**PRS6B (26S protease regulatory subunit 6B), Salmo salar**

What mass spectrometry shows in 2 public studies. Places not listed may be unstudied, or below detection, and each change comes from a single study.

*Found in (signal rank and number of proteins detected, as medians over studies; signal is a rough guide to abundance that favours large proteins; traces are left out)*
- pituitary gland [#300 of 9400 (1 study)]
- telencephalon [#510 of 9700 (1 study)]
- optic tectum [#650 of 9400 (1 study)]
- cerebellum [#650 of 9300 (1 study)]
- medulla oblongata [#650 of 9100 (1 study)]
- skin mucus [#550 of 860 (1 study)]